NAD5, NADH-ubiquinone oxidoreductase chain 5, Candida albicans [Q9B8C9]

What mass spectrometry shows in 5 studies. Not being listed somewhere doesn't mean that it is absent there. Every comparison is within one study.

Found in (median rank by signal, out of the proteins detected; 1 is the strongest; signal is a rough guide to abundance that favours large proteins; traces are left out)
cultured cells — rank 1400 of 3600 (3 studies, 510 to 1700)
bone marrow-derived macrophages (Mus musculus with Candida albicans) — rank 4900 of 9300 (1 study)

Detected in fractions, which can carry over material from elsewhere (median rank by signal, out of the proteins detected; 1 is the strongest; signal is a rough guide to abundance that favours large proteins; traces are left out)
cultured cells, mitochondria — rank 300 of 2000 (1 study)